Homo sapiens CENPQ, Centromere protein Q [Q7L2Z9]

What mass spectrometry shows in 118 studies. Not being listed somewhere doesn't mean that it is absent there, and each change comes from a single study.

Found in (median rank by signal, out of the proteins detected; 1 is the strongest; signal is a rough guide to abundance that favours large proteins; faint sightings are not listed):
- MDA-MB-231-LM2 cells; no. 1900 of 5600 (1 study)
- trophectoderm-like cells; no. 2800 of 8600 (1 study)
- HMC3 cells; no. 2800 of 8100 (2 studies, 1000 to 4500)
- iPSC-derived neurons; no. 3000 of 6300 (2 studies, 580 to 5400)
- T-ALL cells; no. 3300 of 7500 (1 study)
- BeWo b30 cells; no. 2400 of 3400 (1 study)
- SUM159PT cells; no. 3200 of 5600 (1 study)
- HLE-B3 cells; no. 3000 of 4600 (1 study)
- MDA-MB-231 cells; no. 3800 of 7700 (5 studies, 1300 to 6500)
- BT-474 cells; no. 3300 of 5600 (1 study)
- NALM-6 cells; no. 4000 of 8100 (1 study)
- 1321N1 cells; no. 4800 of 11000 (1 study)
- HT-29 cells; no. 4300 of 8600 (2 studies, 2100 to 6600)
- JJN-3 cells; no. 4300 of 8400 (1 study)
- HL-60 cells; no. 3500 of 5600 (2 studies, 3400 to 3600)
- MelJuSo cells; no. 3900 of 6700 (1 study)
- U2OS cells; no. 4200 of 7700 (2 studies, 3600 to 4800)
- LM2 cells; no. 4100 of 7400 (1 study)
- MEL202 R625G-DEG cells; no. 4300 of 7900 (1 study)
- MOLT-4 cells; no. 3800 of 6100 (1 study)
- RC-K8 cells; no. 4300 of 7800 (1 study)
- MCF10A cells; no. 3700 of 5600 (1 study)
- CD4+ T cells; no. 4300 of 7700 (1 study)
- THP-1 cells; no. 3800 of 5900 (1 study)
- A375 cells; no. 4500 of 8000 (3 studies, 1900 to 5500)
- prostate cancer cells; no. 5000 of 9600 (1 study)
- T47D cells; no. 3800 of 5600 (1 study)
- Flp-In T-REx 293 cells; no. 4600 of 8300 (1 study)
- K029A cells; no. 4100 of 6300 (1 study)
- SK-BR-3 cells; no. 3800 of 5600 (1 study)
- HAP1 cells; no. 4300 of 7100 (4 studies, 2500 to 5100)
- OCI-Ly1 cells; no. 4700 of 7900 (1 study)
- MDA-MB-468 cells; no. 4800 of 8200 (2 studies, 2600 to 7000)
- K562 cells; no. 4700 of 7700 (6 studies, 4300 to 5400)
- neural stem cells; no. 4900 of 8400 (2 studies, 4100 to 5700)
- TIG-3 cells; no. 4400 of 6700 (1 study)
- iPSC-derived cardiomyocytes; no. 5700 of 11000 (1 study)
- MM.1S cells; no. 4900 of 8300 (1 study)
- NCI-H929 cells; no. 5000 of 8500 (1 study)
- HEK293T cells; no. 4700 of 7400 (8 studies, middle half 4300 to 5500)
- KYSE-270 cells; no. 5000 of 8300 (1 study)
- MCF7 cells; no. 5200 of 8600 (1 study)
- U1 cells (Homo sapiens with Human immunodeficiency virus 1); no. 4500 of 6400 (1 study)
- BT-20 cells; no. 5100 of 8100 (1 study)
- KBM-7 cells; no. 4900 of 7500 (1 study)
- D283 Med cells; no. 5600 of 9600 (1 study)
- embryonic stem cells; no. 5500 of 9300 (2 studies, 5400 to 5600)
- Jurkat cells; no. 5000 of 7700 (3 studies, 3700 to 5700)
- induced pluripotent stem cells; no. 5400 of 8800 (4 studies, 4200 to 6300)
- SU.86.86 cells; no. 5200 of 7900 (1 study)
- HCT116 cells; no. 5500 of 9000 (3 studies, 5000 to 7000)
- RKO cells; no. 5000 of 7300 (1 study)
- SH-SY5Y cells; no. 5700 of 9400 (3 studies, 5600 to 5700)
- HEK293 cells; no. 5500 of 8900 (7 studies, 2000 to 5900)
- HMy2.C1R cells; no. 5200 of 7700 (1 study)
- 293T cells (Homo sapiens with Severe acute respiratory syndrome coronavirus 2); no. 5200 of 7600 (1 study)
- 293T cells; no. 5200 of 7600 (1 study)
- Flp-In 293 cells; no. 5300 of 7700 (1 study)
- SW480 cells; no. 5600 of 8500 (1 study)
- LPS141 cells; no. 5500 of 8200 (1 study)
- embryoid bodies; no. 6000 of 9500 (1 study)
- LP-1 cells; no. 5500 of 8100 (1 study)
- Huh7 cells; no. 6200 of 10000 (2 studies, 5700 to 6800)
- DLD-1 cells; no. 6100 of 9300 (2 studies, 6000 to 6100)
- MIA PaCa-2 cells; no. 5900 of 8600 (1 study)
- mobilized peripheral blood CD34+ cells; no. 5800 of 8300 (1 study)
- LS180 cells; no. 6700 of 11000 (1 study)
- foreskin fibroblasts; no. 6000 of 9000 (1 study)
- HT-1080 cells; no. 6100 of 8900 (1 study)
- SK-MEL-28 cells; no. 6700 of 11000 (1 study)
- PSN1 cells; no. 6100 of 8900 (1 study)
- lymphoma cell lines; no. 6400 of 9100 (1 study)
- Merkel cell carcinoma xenograft tumor (Homo sapiens with Mus musculus); no. 7200 of 11000 (1 study)

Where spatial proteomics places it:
- nucleus; NCI-H1568 cells, NCI-H2009 cells, NCI-H727 cells, Flp-In 293 cells, HEK293 cells
- nucleus, including nucleolus; HCC827 cells, MCF7 cells, NCI-H322 cells, U251 cells

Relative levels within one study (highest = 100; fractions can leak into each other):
- HPB-ALL cells 100, MHH-CALL-3 cells 78, MOLT-3 cells 73, DND-41 cells 73, down to CCRF-SB cells 38
- fractions of neural stem cells: nucleus 100, whole 46, cytosol 44

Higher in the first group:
- primary B cells isolated from human peripheral blood and cultured; EBV infection (4 days) vs uninfected: 11× (n=3)
- primary B cells isolated from human peripheral blood and cultured; EBV infection (7 days) vs uninfected: 10× (n=3)
- primary B cells isolated from human peripheral blood and cultured; EBV infection (14 days) vs uninfected: 9.7× (n=3)
- primary B cells isolated from human peripheral blood and cultured; EBV infection (28 days) vs uninfected: 8.7× (n=3)
- cultured human cells; covalent PIN1 inhibitor CL71 vs DMSO: 1.3× (n=2)
- crude chromatin fraction of human HEK293 cells; heat shock vs control: 1.6× (n=3)
- human HEK293T cells; MG132 vs DMSO in complete medium: 2.1× (n=4)
- human HEK293T cells; MLN4924 vs DMSO in complete medium: 1.6× (n=4)
- human HEK293T cells; MG132 vs DMSO in cysteine-free medium: 2× (n=4)
- human HFFF-TERT fibroblasts; MG132 (from 2 h after infection) vs no MG132, in vaccinia virus infection at 12 h: 1.4× (n=3)
- human HT-1080 cells; NCGC-6782 (1 µM, 24 h) vs DMSO: 2.2× (n=4)
- human hTERT-RPE-1 cells synchronised with palbociclib; 6 h (S phase) vs 0 h after release from palbociclib arrest: 2× (n=2)
- human hTERT-RPE-1 cells synchronised with palbociclib; 10 h (G2) vs 0 h after release from palbociclib arrest: 2.1× (n=2)
- human hTERT-RPE-1 cells synchronised with palbociclib; 15 h (M/early G1) vs 0 h after release from palbociclib arrest: 1.7× (n=2)
- human IMR90 lung fibroblasts; 8 uM Bortezomib (4 h) vs untreated, proliferative cells: 1.7× (n=4)
- human KOLF2.1J iPSCs differentiated into neurons in culture; day 10 of neuronal differentiation vs undifferentiated iPSCs: 7.1× (n=5)
- human KOLF2.1J iPSCs differentiated into neurons in culture; day 14 of neuronal differentiation vs undifferentiated iPSCs: 6.3× (n=5)
- human KOLF2.1J iPSCs differentiated into neurons in culture; day 21 of neuronal differentiation vs undifferentiated iPSCs: 6.2× (n=5)
- human KOLF2.1J iPSCs differentiated into neurons in culture; day 28 of neuronal differentiation vs undifferentiated iPSCs: 4.8× (n=5)
- early-stage non-small cell lung cancer tumours; squamous cell carcinoma vs adenocarcinoma: 1.5× (n=32)
- early-stage non-small cell lung cancer tumours; large cell carcinoma vs adenocarcinoma: 1.4× (n=22)
- early-stage non-small cell lung cancer tumours; large cell neuroendocrine carcinoma vs adenocarcinoma: 2.1× (n=10)
- human PaTu-8988T pancreatic cancer cells; 5 uM brequinar (24 h) vs DMSO: 1.4× (n=3)
- human U251 glioblastoma cells under continuous temozolomide treatment; temozolomide for 6 days vs untreated: 1.9× (n=5)
- chromatin fraction of human U2OS cells; H2O2 (60 min) vs untreated: 2.4× (n=4)

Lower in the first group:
- human 1BR3-hTERT immortalized fibroblasts; 6 Gy irradiation (48 h) vs untreated, in PBRM1 knockout cells: 2.4× (n=2)
- human A375 melanoma cells; vemurafenib (24 h) vs untreated: 1.6× (n=3)
- human A375 melanoma cells; riboflavin-deficient vs 1 µM riboflavin medium, 144 h: 2.1× (n=5)
- human A431 epidermoid carcinoma cells; gefitinib (48 h) vs untreated, both with control siRNA: 1.4× (n=3)
- human neural stem cells differentiated in culture for 14 days vs human neural stem cells in culture; 14 days of differentiation (PBS) vs undifferentiated: 1.9× (n=3)
- embryoid bodies differentiated from human HS980 embryonic stem cells vs human HS980 embryonic stem cells; embryoid body differentiation vs undifferentiated stem cells: 1.5× (n=3)
- normal human epidermal keratinocytes cultured from neonatal foreskin; Q-VD-OPh vs DMSO vehicle: 4× (n=3)
- human HCT-116 colon cancer cells; CB039 (24 h) vs DMSO: 1.7× (n=4)
- human HCT116 cells with auxin-inducible degron-tagged UPF1; auxin-induced UPF1 depletion (24 h) vs DMSO: 1.6× (n=4)
- human HEK293 cells; cycloheximide (100 µg/ml, 24 h) vs DMSO: 1.3× (n=3)
- human HEK293T cells; cysteine-free medium vs complete medium (24 h): 2.3× (n=4)
- human HT29 colorectal cancer cells; PHD2 and GSTP1 double knockout vs control: 1.8× (n=3)
- proliferative early-passage human IMR90 lung fibroblasts; serum starvation (0.01% FBS, 1 day) vs complete medium: quantified only in untreated (n=3)
- human IMR90 lung fibroblasts; replicative senescence vs proliferative, both treated with 8 uM Bortezomib for 4 h: 1.8× (n=4)
- H9 human embryonic stem cells differentiating into induced neurons by NGN2 induction; day 4 vs day 0 of neuronal differentiation: 1.7× (n=2)
- H9 human embryonic stem cells differentiating into induced neurons by NGN2 induction; day 6 vs day 0 of neuronal differentiation: 1.7× (n=2)
- H9 human embryonic stem cells differentiating into induced neurons by NGN2 induction; day 8 vs day 0 of neuronal differentiation: 3× (n=2)
- H9 human embryonic stem cells differentiating into induced neurons by NGN2 induction; day 10 vs day 0 of neuronal differentiation: 3× (n=2)
- H9 human embryonic stem cells differentiating into induced neurons by NGN2 induction; day 12 vs day 0 of neuronal differentiation: 2.5× (n=2)
- human iPSC-derived cells carrying doxycycline-inducible NGN2, cultured feeder-free; day 7 of neuronal induction vs undifferentiated iPSCs: quantified only in iPSC (n=3)
- human iPSC-derived cells carrying doxycycline-inducible NGN2, cultured feeder-free; day 14 of neuronal induction vs undifferentiated iPSCs: quantified only in iPSC (n=3)
- human iPSC-derived cardiomyocytes; day 60 vs day 5 of maturation, cTnC D65A mutant: quantified only in D65A day 5 (n=3)
- human induced pluripotent stem cells differentiated into keratinocytes in culture; day 17 of differentiation vs day 0: 3.1× (n=5)
- human NGN3-inducible iPSC-derived neurons (NGN3m line) differentiated in culture; day 3 vs day 0 of doxycycline-induced NGN3 differentiation: 5× (n=3)
- chronically BRAF-inhibitor adapted human K029A melanoma cells; pitavastatin (24 h) vs DMSO, in LacZ-expressing cells: 1.5× (n=3)
- human MDA-MB-231 breast cancer cells; palbociclib (7 days) vs DMSO, in serum-containing medium: 2.9× (n=2)
- human MDA-MB-231 breast cancer cells; palbociclib (7 days) vs DMSO, serum-free medium for the last 24 h: 2.5× (n=3)
- human MDA-MB-231 triple-negative breast cancer cells; radioresistant vs parental (radiosensitive): 1.6× (n=3)
- human MM.1S multiple myeloma cells; palbociclib (24 h) vs DMSO: 1.3× (n=2)
- human NCI-H1944 lung adenocarcinoma cells; IFN-γ (48 h) vs no IFN-γ, both with negative control siRNA: 1.3× (n=3)
- human NCI-H1944 lung adenocarcinoma cells; IFN-γ (48 h) vs no IFN-γ, both with PTP4A1 siRNA: 1.4× (n=3)
- human SH-SY5Y neuroblastoma cells; differentiated vs undifferentiated, wild type: 1.8× (n=3)
- human SH-SY5Y neuroblastoma cells; differentiation for 10 days vs undifferentiated, wild type: quantified only in WT undifferentiated (n=3)
- human SK-MEL-2 melanoma cells; CDS2 knockout vs control sgRNA: 1.5× (n=4)
- human SW1222 colorectal cancer cells; hypoxia vs normoxia, both at pH 7.4: 2× (n=3)
- human SW1222 colorectal cancer cells; hypoxia vs normoxia, both at pH 6.4: 2.3× (n=3)
- human SW1222 colorectal cancer cells; acidic pH 6.4 vs pH 7.4, both in hypoxia: 1.5× (n=3)
- human WERI-RB1 retinoblastoma cells; etoposide-resistant WERI-ETOR vs parental WERI-RB1: 2× (n=5)

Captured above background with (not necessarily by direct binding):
- anti-HA pull-downs from human cultured cells arrested in mitosis with nocodazole and treated with BI-2536; PLK1-3HA pull-down vs control pull-down: 27× (n=6)

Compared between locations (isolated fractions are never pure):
- human neural stem cells; nucleus vs whole cell input: 2.1× higher (n=4)
- human neural stem cells; nucleus vs cytosol: 2.2× higher (n=4)

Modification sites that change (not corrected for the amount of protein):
- S249 phosphorylation (Q7L2Z9): human OVCAR5 ovarian cancer cells; cisplatin for 24 h vs untreated, V5-CT45 cells: quantified only in CT45 untreated (n=4)
- S249 phosphorylation (Q7L2Z9): human RPE-1 retinal pigment epithelial cells; DYRK1A(WT)-SFB overexpression vs parental: 1.7× lower (n=4)
- S249 phosphorylation (Q7L2Z9): human RPE-1 retinal pigment epithelial cells; kinase-dead DYRK1A(K188R)-SFB vs wild-type DYRK1A-SFB overexpression: 1.5× higher (n=4)
- S50 phosphorylation (Q7L2Z9): human RPE1 epithelial cells; DYRK1B-SFB overexpression (doxycycline, 36 h) vs DYRK1B control line: 1.4× higher (n=2)